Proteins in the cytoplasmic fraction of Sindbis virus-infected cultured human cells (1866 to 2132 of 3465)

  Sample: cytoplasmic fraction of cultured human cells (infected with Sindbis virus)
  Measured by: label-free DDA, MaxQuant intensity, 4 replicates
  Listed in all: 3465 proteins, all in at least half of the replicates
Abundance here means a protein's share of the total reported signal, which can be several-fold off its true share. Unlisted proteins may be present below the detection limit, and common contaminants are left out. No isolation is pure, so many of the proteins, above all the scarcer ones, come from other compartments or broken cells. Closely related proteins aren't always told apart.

| Rank | Gene name | Protein name | Share (ppm) | Seen in |
| --- | --- | --- | --- | --- |
| 1866 | VPS25 | Vacuolar protein-sorting-associated protein 25 | 33 | 4/4 |
| 1867 | MRPS28 | Small ribosomal subunit protein bS1m | 33 | 4/4 |
| 1868 | ATP6V1G1 | V-type proton ATPase subunit G 1 | 33 | 4/4 |
| 1869 | AAMP | Angio-associated migratory cell protein | 33 | 4/4 |
| 1870 | PLD3 | 5'-3' exonuclease PLD3 | 33 | 4/4 |
| 1871 | UBL4A | Ubiquitin-like protein 4A | 33 | 4/4 |
| 1872 | MBNL1 | Muscleblind-like protein 1 | 33 | 4/4 |
| 1873 | ARHGEF1 | Rho guanine nucleotide exchange factor 1 | 33 | 4/4 |
| 1874 | PTP4A2/PTP4A1 | Protein tyrosine phosphatase type IVA 2 | 33 | 4/4 |
| 1875 | RANBP9 | Ran-binding protein 9 | 33 | 4/4 |
| 1876 | LAS1L | Ribosomal biogenesis protein LAS1L | 33 | 4/4 |
| 1877 | TAF15 | TATA-binding protein-associated factor 2N | 33 | 4/4 |
| 1878 | SCO2 | Protein SCO2 homolog, mitochondrial | 33 | 4/4 |
| 1879 | MAP1LC3B/MAP1LC3B2 | Microtubule-associated protein 1 light chain 3 beta | 33 | 4/4 |
| 1880 | SMN1 | Survival motor neuron protein | 32 | 4/4 |
| 1881 | ZNF622 | Cytoplasmic 60S subunit biogenesis factor ZNF622 | 32 | 4/4 |
| 1882 | ERH | Enhancer of rudimentary homolog | 32 | 4/4 |
| 1883 | NUMA1 | Nuclear mitotic apparatus protein 1 | 32 | 4/4 |
| 1884 | CD2BP2 | CD2 antigen cytoplasmic tail-binding protein 2 | 32 | 4/4 |
| 1885 | FAM136A | Protein FAM136A | 32 | 4/4 |
| 1886 | MRPL16 | Large ribosomal subunit protein uL16m | 32 | 4/4 |
| 1887 | CDK5RAP3 | CDK5 regulatory subunit-associated protein 3 | 32 | 4/4 |
| 1888 | COX6B1 | Cytochrome c oxidase subunit 6B1 | 32 | 4/4 |
| 1889 | SH3BGRL | Adapter SH3BGRL | 32 | 4/4 |
| 1890 | RHOT2 | Mitochondrial Rho GTPase 2 | 32 | 4/4 |
| 1891 | LYRM7 | Complex III assembly factor LYRM7 | 32 | 4/4 |
| 1892 | MAPK3 | Mitogen-activated protein kinase 3 | 32 | 4/4 |
| 1893 | THUMPD3 | tRNA (guanine(6)-N(2))-methyltransferase THUMP3 | 32 | 4/4 |
| 1894 | SCRN1 | Secernin-1 | 32 | 4/4 |
| 1895 | CASP8 | Caspase-8 | 32 | 4/4 |
| 1896 | SMAP1 | Stromal membrane-associated protein 1 | 32 | 4/4 |
| 1897 | CRNKL1 | Crooked neck-like protein 1 | 32 | 4/4 |
| 1898 | GHITM | Growth hormone-inducible transmembrane protein | 32 | 4/4 |
| 1899 | MTHFD2 | Bifunctional methylenetetrahydrofolate dehydrogenase/cyclohydrolase, mitochondrial | 32 | 4/4 |
| 1900 | CFDP1 | Craniofacial development protein 1 | 32 | 4/4 |
| 1901 | P3H1 | Prolyl 3-hydroxylase 1 | 32 | 4/4 |
| 1902 | IPO11 | Importin-11 | 32 | 4/4 |
| 1903 | SRCAP | Helicase SRCAP | 32 | 2/4 |
| 1904 | YTHDF3 | YTH domain-containing family protein 3 | 32 | 4/4 |
| 1905 | CHLSN | Protein cholesin | 32 | 4/4 |
| 1906 | NDUFAF3 | NADH dehydrogenase [ubiquinone] 1 alpha subcomplex assembly factor 3 | 32 | 4/4 |
| 1907 | GNAS | Guanine nucleotide-binding protein G(s) subunit alpha isoforms short | 31 | 4/4 |
| 1908 | SAFB | Scaffold attachment factor B1 | 31 | 4/4 |
| 1909 | IRF2BP1 | Interferon regulatory factor 2-binding protein 1 | 31 | 4/4 |
| 1910 | S100A13 | Protein S100-A13 | 31 | 4/4 |
| 1911 | GNS | N-acetylglucosamine-6-sulfatase | 31 | 4/4 |
| 1912 | MRPL39 | Large ribosomal subunit protein mL39 | 31 | 4/4 |
| 1913 | PRPF40A | Pre-mRNA-processing factor 40 homolog A | 31 | 4/4 |
| 1914 | NIFK | MKI67 FHA domain-interacting nucleolar phosphoprotein | 31 | 4/4 |
| 1915 | SNRPC | U1 small nuclear ribonucleoprotein C | 31 | 4/4 |
| 1916 | HNRNPH2 | Heterogeneous nuclear ribonucleoprotein H2 | 31 | 4/4 |
| 1917 | UQCR10 | Cytochrome b-c1 complex subunit 9 | 31 | 4/4 |
| 1918 | LLGL1 | Lethal(2) giant larvae protein homolog 1 | 31 | 4/4 |
| 1919 | METTL1 | tRNA (guanine-N(7)-)-methyltransferase | 31 | 4/4 |
| 1920 | GID8 | Glucose-induced degradation protein 8 homolog | 31 | 4/4 |
| 1921 | MAPK14 | Mitogen-activated protein kinase 14 | 31 | 4/4 |
| 1922 | DNAJC3 | DnaJ homolog subfamily C member 3 | 31 | 4/4 |
| 1923 | SLC25A24 | Mitochondrial adenyl nucleotide antiporter SLC25A24 | 31 | 4/4 |
| 1924 | TLK2 | Serine/threonine-protein kinase tousled-like 2 | 31 | 4/4 |
| 1925 | SCARB1 | Scavenger receptor class B member 1 | 31 | 4/4 |
| 1926 | GEMIN4 | Gem-associated protein 4 | 31 | 4/4 |
| 1927 | PSMD9 | 26S proteasome non-ATPase regulatory subunit 9 | 31 | 4/4 |
| 1928 | EEF1A2 | Elongation factor 1-alpha 2 | 31 | 4/4 |
| 1929 | KIF1A | Kinesin-like protein KIF1A | 31 | 4/4 |
| 1930 | COPS7B | COP9 signalosome complex subunit 7b | 31 | 4/4 |
| 1931 | MRPL27 | Large ribosomal subunit protein bL27m | 31 | 4/4 |
| 1932 | FLAD1 | FAD synthase | 31 | 4/4 |
| 1933 | HMGN5 | High mobility group nucleosome-binding domain-containing protein 5 | 31 | 4/4 |
| 1934 | CARS2 | Probable cysteine--tRNA ligase, mitochondrial | 31 | 4/4 |
| 1935 | ATP6V1C1 | V-type proton ATPase subunit C 1 | 31 | 4/4 |
| 1936 | NDUFA4 | Cytochrome c oxidase subunit NDUFA4 | 30 | 4/4 |
| 1937 | PRCC | Proline-rich protein PRCC | 30 | 4/4 |
| 1938 | NT5DC2 | 5'-nucleotidase domain-containing protein 2 | 30 | 4/4 |
| 1939 | CDC42 | Cell division control protein 42 homolog | 30 | 4/4 |
| 1940 | EXOSC3 | Exosome complex component RRP40 | 30 | 4/4 |
| 1941 | TPM1 | Tropomyosin alpha-1 chain | 30 | 4/4 |
| 1942 | NDUFA9 | NADH dehydrogenase [ubiquinone] 1 alpha subcomplex subunit 9, mitochondrial | 30 | 4/4 |
| 1943 | EIF2AK2 | Interferon-induced, double-stranded RNA-activated protein kinase | 30 | 4/4 |
| 1944 | CHID1 | Chitinase domain-containing protein 1 | 30 | 4/4 |
| 1945 | EXOC4 | Exocyst complex component 4 | 30 | 4/4 |
| 1946 | ABHD10 | Palmitoyl-protein thioesterase ABHD10, mitochondrial | 30 | 4/4 |
| 1947 | LAMTOR3 | Ragulator complex protein LAMTOR3 | 30 | 4/4 |
| 1948 | NFS1 | Cysteine desulfurase | 30 | 4/4 |
| 1949 | EXOSC6 | Exosome complex component MTR3 | 30 | 4/4 |
| 1950 | TBC1D10B | TBC1 domain family member 10B | 30 | 4/4 |
| 1951 | CAP2 | Adenylyl cyclase-associated protein 2 | 30 | 4/4 |
| 1952 | RBM26 | RNA-binding protein 26 | 30 | 4/4 |
| 1953 | MRE11 | Double-strand break repair protein MRE11 | 30 | 4/4 |
| 1954 | GMPPB | Mannose-1-phosphate guanylyltransferase catalytic subunit beta | 30 | 4/4 |
| 1955 | ADPGK | ADP-dependent glucokinase | 30 | 4/4 |
| 1956 | HSP90AB4P | Putative heat shock protein HSP 90-beta 4 | 30 | 4/4 |
| 1957 | NIPSNAP3A | Protein NipSnap homolog 3A | 30 | 4/4 |
| 1958 | PSAP | Prosaposin | 30 | 4/4 |
| 1959 | LEMD3 | Inner nuclear membrane protein Man1 | 30 | 4/4 |
| 1960 | UQCRQ | Cytochrome b-c1 complex subunit 8 | 30 | 4/4 |
| 1961 | RBM28 | RNA-binding protein 28 | 30 | 4/4 |
| 1962 | TRRAP | Transformation/transcription domain-associated protein | 29 | 4/4 |
| 1963 | EIF2B4 | Translation initiation factor eIF2B subunit delta | 29 | 4/4 |
| 1964 | MRPL44 | Large ribosomal subunit protein mL44 | 29 | 4/4 |
| 1965 | PEA15 | Astrocytic phosphoprotein PEA-15 | 29 | 4/4 |
| 1966 | MEMO1 | Protein MEMO1 | 29 | 4/4 |
| 1967 | KPNA4 | Importin subunit alpha-3 | 29 | 4/4 |
| 1968 | UQCC1 | Ubiquinol-cytochrome c reductase complex assembly factor 1 | 29 | 4/4 |
| 1969 | NEK9 | Serine/threonine-protein kinase Nek9 | 29 | 4/4 |
| 1970 | PON2 | Serum paraoxonase/arylesterase 2 | 29 | 4/4 |
| 1971 | ATP5MJ | ATP synthase F(0) complex subunit j, mitochondrial | 29 | 4/4 |
| 1972 | HINT2 | Adenosine 5'-monophosphoramidase HINT2 | 29 | 4/4 |
| 1973 | ABRAXAS2 | BRISC complex subunit Abraxas 2 | 29 | 4/4 |
| 1974 | METAP1 | Methionine aminopeptidase 1 | 29 | 4/4 |
| 1975 | FAM114A2 | Protein FAM114A2 | 29 | 4/4 |
| 1976 | STIM1 | Stromal interaction molecule 1 | 29 | 4/4 |
| 1977 | CRABP2 | Cellular retinoic acid-binding protein 2 | 29 | 4/4 |
| 1978 | CNOT3 | CCR4-NOT transcription complex subunit 3 | 29 | 4/4 |
| 1979 | RBX1 | E3 ubiquitin-protein ligase RBX1 | 29 | 4/4 |
| 1980 | MRPL23 | Large ribosomal subunit protein uL23m | 29 | 4/4 |
| 1981 | DDX54 | ATP-dependent RNA helicase DDX54 | 29 | 4/4 |
| 1982 | PHF6 | PHD finger protein 6 | 29 | 4/4 |
| 1983 | AP2A2 | AP-2 complex subunit alpha-2 | 29 | 4/4 |
| 1984 | TMEM97 | Sigma intracellular receptor 2 | 29 | 4/4 |
| 1985 | ACOT13 | Acyl-coenzyme A thioesterase 13 | 29 | 4/4 |
| 1986 | PPP4R3A | Serine/threonine-protein phosphatase 4 regulatory subunit 3A | 29 | 4/4 |
| 1987 | SNAP23 | Synaptosomal-associated protein 23 | 29 | 4/4 |
| 1988 | DBN1 | Drebrin | 28 | 4/4 |
| 1989 | CPSF1 | Cleavage and polyadenylation specificity factor subunit 1 | 28 | 4/4 |
| 1990 | GGH | Gamma-glutamyl hydrolase | 28 | 4/4 |
| 1991 | TMEM263 | Transmembrane protein 263 | 28 | 4/4 |
| 1992 | SRI | Sorcin | 28 | 4/4 |
| 1993 | UPF2 | Regulator of nonsense transcripts 2 | 28 | 4/4 |
| 1994 | ALDH5A1 | Succinate-semialdehyde dehydrogenase, mitochondrial | 28 | 4/4 |
| 1995 | SEH1L | Nucleoporin SEH1 | 28 | 4/4 |
| 1996 | ASPSCR1 | Tether containing UBX domain for GLUT4 | 28 | 4/4 |
| 1997 | TRIM33 | E3 ubiquitin-protein ligase TRIM33 | 28 | 4/4 |
| 1998 | BABAM1 | BRISC and BRCA1-A complex member 1 | 28 | 4/4 |
| 1999 | ITPR3 | Inositol 1,4,5-trisphosphate-gated calcium channel ITPR3 | 28 | 4/4 |
| 2000 | FTSJ3 | pre-rRNA 2'-O-ribose RNA methyltransferase FTSJ3 | 28 | 4/4 |
| 2001 | SPC24 | Kinetochore protein Spc24 | 28 | 4/4 |
| 2002 | PCBD1 | Pterin-4-alpha-carbinolamine dehydratase | 28 | 4/4 |
| 2003 | THRAP3 | Thyroid hormone receptor-associated protein 3 | 28 | 4/4 |
| 2004 | CASK | Peripheral plasma membrane protein CASK | 28 | 4/4 |
| 2005 | CHCHD4 | Mitochondrial intermembrane space import and assembly protein 40 | 28 | 4/4 |
| 2006 | DSP | Desmoplakin | 28 | 4/4 |
| 2007 | TARBP1 | tRNA (guanosine(18)-2'-O)-methyltransferase TARBP1 | 28 | 4/4 |
| 2008 | DHCR24 | Delta(24)-sterol reductase | 28 | 4/4 |
| 2009 | COX15 | Heme A synthase COX15 | 28 | 4/4 |
| 2010 | TNPO2 | Transportin-2 | 28 | 4/4 |
| 2011 | ARIH2 | E3 ubiquitin-protein ligase ARIH2 | 28 | 4/4 |
| 2012 | ZC3H14 | Zinc finger CCCH domain-containing protein 14 | 28 | 4/4 |
| 2013 | ALDH4A1 | Delta-1-pyrroline-5-carboxylate dehydrogenase, mitochondrial | 28 | 4/4 |
| 2014 | CORO7 | Coronin-7 | 28 | 4/4 |
| 2015 | SNX5 | Sorting nexin-5 | 28 | 4/4 |
| 2016 | CNOT2 | CCR4-NOT transcription complex subunit 2 | 28 | 4/4 |
| 2017 | CUL4A | Cullin-4A | 28 | 4/4 |
| 2018 | DDX18 | ATP-dependent RNA helicase DDX18 | 28 | 4/4 |
| 2019 | MAP2K4 | Dual specificity mitogen-activated protein kinase kinase 4 | 28 | 4/4 |
| 2020 | POP1 | Ribonucleases P/MRP protein subunit POP1 | 27 | 4/4 |
| 2021 | MRPS2 | Small ribosomal subunit protein uS2m | 27 | 4/4 |
| 2022 | AGFG1 | Arf-GAP domain and FG repeat-containing protein 1 | 27 | 4/4 |
| 2023 | ATG4B | Cysteine protease ATG4B | 27 | 4/4 |
| 2024 | EXOSC7 | Exosome complex component RRP42 | 27 | 4/4 |
| 2025 | BTAF1 | TATA-binding protein-associated factor 172 | 27 | 4/4 |
| 2026 | ESF1 | ESF1 homolog | 27 | 4/4 |
| 2027 | EMC7 | Endoplasmic reticulum membrane protein complex subunit 7 | 27 | 4/4 |
| 2028 | SPTLC1 | Serine palmitoyltransferase 1 | 27 | 4/4 |
| 2029 | TMEM165 | Putative divalent cation/proton antiporter TMEM165 | 27 | 4/4 |
| 2030 | S100A11 | Protein S100-A11 | 27 | 4/4 |
| 2031 | TOP1 | DNA topoisomerase 1 | 27 | 4/4 |
| 2032 | CAMK2D | Calcium/calmodulin-dependent protein kinase type II subunit delta | 27 | 4/4 |
| 2033 | CBX1 | Chromobox protein homolog 1 | 27 | 4/4 |
| 2034 | DNAJC11 | DnaJ homolog subfamily C member 11 | 27 | 4/4 |
| 2035 | HECTD1 | E3 ubiquitin-protein ligase HECTD1 | 27 | 4/4 |
| 2036 | CDC73 | Parafibromin | 27 | 4/4 |
| 2037 | TRMT1L | tRNA (guanine(27)-N(2))-dimethyltransferase | 27 | 4/4 |
| 2038 | BAX | Apoptosis regulator BAX | 27 | 4/4 |
| 2039 | VAMP8 | Vesicle-associated membrane protein 8 | 27 | 4/4 |
| 2040 | OCIAD1 | OCIA domain-containing protein 1 | 27 | 4/4 |
| 2041 | CETN2 | Centrin-2 | 27 | 4/4 |
| 2042 | SORT1 | Sortilin | 27 | 4/4 |
| 2043 | GINS4 | DNA replication complex GINS protein SLD5 | 27 | 4/4 |
| 2044 | TIGAR | Fructose-2,6-bisphosphatase TIGAR | 27 | 4/4 |
| 2045 | CPT2 | Carnitine O-palmitoyltransferase 2, mitochondrial | 27 | 4/4 |
| 2046 | RAB3GAP1 | Rab3 GTPase-activating protein catalytic subunit | 27 | 4/4 |
| 2047 | ARMC6 | Armadillo repeat-containing protein 6 | 27 | 4/4 |
| 2048 | ATP1B1 | Sodium/potassium-transporting ATPase subunit beta-1 | 27 | 4/4 |
| 2049 | VKORC1L1 | Vitamin K epoxide reductase complex subunit 1-like protein 1 | 27 | 4/4 |
| 2050 | AAAS | Aladin | 27 | 4/4 |
| 2051 | EIF2B5 | Translation initiation factor eIF2B subunit epsilon | 26 | 4/4 |
| 2052 | ATP5PF | ATP synthase peripheral stalk subunit F6, mitochondrial | 26 | 3/4 |
| 2053 | ASPH | Aspartyl/asparaginyl beta-hydroxylase | 26 | 4/4 |
| 2054 | PPM1B | Protein phosphatase 1B | 26 | 4/4 |
| 2055 | UBTF | Nucleolar transcription factor 1 | 26 | 4/4 |
| 2056 | DRAP1 | Dr1-associated corepressor | 26 | 4/4 |
| 2057 | SCYL2 | SCY1-like protein 2 | 26 | 4/4 |
| 2058 | SCYL1 | N-terminal kinase-like protein | 26 | 4/4 |
| 2059 | EMC8 | ER membrane protein complex subunit 8 | 26 | 4/4 |
| 2060 | MRPS25 | Small ribosomal subunit protein mS25 | 26 | 4/4 |
| 2061 | NCSTN | Nicastrin | 26 | 4/4 |
| 2062 | RFC2 | Replication factor C subunit 2 | 26 | 4/4 |
| 2063 | AP2M1 | AP-2 complex subunit mu | 26 | 4/4 |
| 2064 | PPP6R1 | Serine/threonine-protein phosphatase 6 regulatory subunit 1 | 26 | 4/4 |
| 2065 | UBE2A | Ubiquitin-conjugating enzyme E2 A | 26 | 4/4 |
| 2066 | EIF2B2 | Translation initiation factor eIF2B subunit beta | 26 | 4/4 |
| 2067 | ARHGAP1 | Rho GTPase-activating protein 1 | 26 | 4/4 |
| 2068 | NDUFA13 | NADH dehydrogenase [ubiquinone] 1 alpha subcomplex subunit 13 | 26 | 4/4 |
| 2069 | MRPL24 | Large ribosomal subunit protein uL24m | 26 | 4/4 |
| 2070 | ARL6IP4 | ADP-ribosylation factor-like protein 6-interacting protein 4 | 26 | 4/4 |
| 2071 | LSM6 | U6 snRNA-associated Sm-like protein LSm6 | 26 | 4/4 |
| 2072 | XRCC1 | DNA repair protein XRCC1 | 26 | 4/4 |
| 2073 | KDM3B | Lysine-specific demethylase 3B | 26 | 4/4 |
| 2074 | SZRD1 | SUZ RNA-binding domain-containing | 26 | 4/4 |
| 2075 | PTGES2 | Prostaglandin E synthase 2 | 26 | 4/4 |
| 2076 | SH3GLB1 | Endophilin-B1 | 26 | 4/4 |
| 2077 | PRPF3 | U4/U6 small nuclear ribonucleoprotein Prp3 | 26 | 4/4 |
| 2078 | IKBKG | NF-kappa-B essential modulator | 26 | 4/4 |
| 2079 | MRPS26 | Small ribosomal subunit protein mS26 | 25 | 4/4 |
| 2080 | CTSC | Dipeptidyl peptidase 1 | 25 | 4/4 |
| 2081 | CCNB1 | G2/mitotic-specific cyclin-B1 | 25 | 4/4 |
| 2082 | SERPINB1 | Leukocyte elastase inhibitor | 25 | 4/4 |
| 2083 | ARFGAP2 | ADP-ribosylation factor GTPase-activating protein 2 | 25 | 4/4 |
| 2084 | LMNA | Prelamin-A/C | 25 | 4/4 |
| 2085 | TAB1 | TGF-beta-activated kinase 1 and MAP3K7-binding protein 1 | 25 | 4/4 |
| 2086 | SREK1 | Splicing regulatory glutamine/lysine-rich protein 1 | 25 | 4/4 |
| 2087 | FN3KRP | Ketosamine-3-kinase | 25 | 4/4 |
| 2088 | LGALS3BP | Galectin-3-binding protein | 25 | 4/4 |
| 2089 | CPSF7 | Cleavage and polyadenylation specificity factor subunit 7 | 25 | 4/4 |
| 2090 | ANAPC7 | Anaphase-promoting complex subunit 7 | 25 | 4/4 |
| 2091 | CCDC12 | Coiled-coil domain-containing protein 12 | 25 | 4/4 |
| 2092 | EXOSC2 | Exosome complex component RRP4 | 25 | 4/4 |
| 2093 | NOB1 | RNA-binding protein NOB1 | 25 | 4/4 |
| 2094 | SYNGR2 | Synaptogyrin-2 | 25 | 4/4 |
| 2095 | VPS36 | Vacuolar protein-sorting-associated protein 36 | 25 | 4/4 |
| 2096 | SGPL1 | Sphingosine-1-phosphate lyase 1 | 25 | 4/4 |
| 2097 | RBM27 | RNA-binding protein 27 | 25 | 4/4 |
| 2098 | MRPL40 | Large ribosomal subunit protein mL40 | 25 | 4/4 |
| 2099 | MTOR | Serine/threonine-protein kinase mTOR | 25 | 4/4 |
| 2100 | ARRB2 | Beta-arrestin-2 | 25 | 4/4 |
| 2101 | SUMF2 | Inactive C-alpha-formylglycine-generating enzyme 2 | 25 | 4/4 |
| 2102 | UTP6 | U3 small nucleolar RNA-associated protein 6 homolog | 25 | 4/4 |
| 2103 | VMP1 | Vacuole membrane protein 1 | 25 | 4/4 |
| 2104 | DDX27 | Probable ATP-dependent RNA helicase DDX27 | 25 | 4/4 |
| 2105 | CDC23 | Cell division cycle protein 23 homolog | 25 | 4/4 |
| 2106 | NOC4L | Nucleolar complex protein 4 homolog | 25 | 4/4 |
| 2107 | ELMOD2 | ELMO domain-containing protein 2 | 25 | 4/4 |
| 2108 | LSM4 | U6 snRNA-associated Sm-like protein LSm4 | 25 | 4/4 |
| 2109 | RTF1 | RNA polymerase-associated protein RTF1 homolog | 25 | 4/4 |
| 2110 | POLRMT | DNA-directed RNA polymerase, mitochondrial | 25 | 4/4 |
| 2111 | RPP30 | Ribonuclease P protein subunit p30 | 25 | 4/4 |
| 2112 | FTO | Alpha-ketoglutarate-dependent dioxygenase FTO | 25 | 4/4 |
| 2113 | SYMPK | Symplekin | 25 | 4/4 |
| 2114 | JAGN1 | Protein jagunal homolog 1 | 25 | 4/4 |
| 2115 | MRPL9 | Large ribosomal subunit protein bL9m | 25 | 4/4 |
| 2116 | PDXK | Pyridoxal kinase | 25 | 4/4 |
| 2117 | PRIM2 | DNA primase large subunit | 25 | 4/4 |
| 2118 | MMS19 | MMS19 nucleotide excision repair protein homolog | 25 | 4/4 |
| 2119 | CORO1B | Coronin-1B | 24 | 4/4 |
| 2120 | TM9SF4 | Transmembrane 9 superfamily member 4 | 24 | 4/4 |
| 2121 | TBK1 | Serine/threonine-protein kinase TBK1 | 24 | 4/4 |
| 2122 | GET4 | Golgi to ER traffic protein 4 homolog | 24 | 4/4 |
| 2123 | PKN1 | Serine/threonine-protein kinase N1 | 24 | 4/4 |
| 2124 | SNX9 | Sorting nexin-9 | 24 | 4/4 |
| 2125 | NADK2 | NAD kinase 2, mitochondrial | 24 | 4/4 |
| 2126 | PPWD1 | Peptidylprolyl isomerase domain and WD repeat-containing protein 1 | 24 | 4/4 |
| 2127 | ILK | Scaffold protein ILK | 24 | 4/4 |
| 2128 | PRPF38B | Pre-mRNA-splicing factor 38B | 24 | 4/4 |
| 2129 | SNX27 | Sorting nexin-27 | 24 | 4/4 |
| 2130 | PSPH | Phosphoserine phosphatase | 24 | 4/4 |
| 2131 | AMPD2 | AMP deaminase 2 | 24 | 4/4 |
| 2132 | WDR5 | WD repeat-containing protein 5 | 24 | 4/4 |